== SUCLG1 (Succinate--CoA ligase [ADP/GDP-forming] subunit alpha, mitochondrial) in Bos taurus [Q58DR8] ==

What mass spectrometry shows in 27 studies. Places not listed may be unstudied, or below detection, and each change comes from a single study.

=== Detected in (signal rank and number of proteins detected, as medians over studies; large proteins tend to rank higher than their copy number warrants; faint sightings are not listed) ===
• kidney | no. 180 of 5200 (1 study)
• granulosa cells | no. 180 of 4100 (1 study)
• sperm | no. 140 of 1700 (3 studies, 140 to 230)
• myoblasts | no. 260 of 4800 (1 study)
• cumulus cells | no. 280 of 2100 (1 study)
• submandibular gland | no. 380 of 3100 (1 study)
• longissimus thoracis muscle | no. 180 of 600 (1 study)
• anterior pituitary | no. 520 of 3800 (1 study)
• arcuate nucleus | no. 670 of 4300 (1 study)
• cerebral cortex | no. 370 of 1200 (1 study)
• rumen wall | no. 260 of 560 (1 study)
• rumen epithelium | no. 600 of 3000 (1 study)
• skeletal muscle | no. 340 of 940 (1 study)
• endometrial epithelial cells | no. 500 of 1700 (1 study)
• liver | no. 410 of 720 (1 study)
• oocytes | no. 410 of 700 (2 studies, 300 to 520)
• 4-6 cell embryo | no. 660 of 1600 (1 study)
• MDBK cells (Bos taurus with Caprine alphaherpesvirus 1) | no. 950 of 3100 (1 study)
• MDBK cells | no. 1000 of 3100 (1 study)
• corpus luteum | no. 770 of 1700 (1 study)
• blastocyst | no. 870 of 2200 (2 studies, 770 to 970)
• 8-12 cell embryo | no. 820 of 1600 (1 study)
• testis | no. 1500 of 4400 (1 study)
• milk somatic cells | no. 960 of 1500 (1 study)

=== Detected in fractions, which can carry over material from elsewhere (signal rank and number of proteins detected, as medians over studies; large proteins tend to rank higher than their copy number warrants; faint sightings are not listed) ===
• heart, mitochondria | no. 95 of 3500 (1 study)
• rod outer segments, membranes | no. 490 of 2900 (1 study)
• oviduct, decellularized extracellular matrix | no. 560 of 2500 (1 study)
• ovarian medulla, decellularized extracellular matrix | no. 660 of 2200 (1 study)

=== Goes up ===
• conventional differentiation medium vs undifferentiated myoblasts in myoblast medium — primary bovine myoblast lines derived from skeletal muscle and expanded in culture — 1.6x (n=2)

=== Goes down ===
• pregnancy month >7 vs month 1-2 — corpus luteum of German Fleckvieh dairy cows — 1.6x (n=8)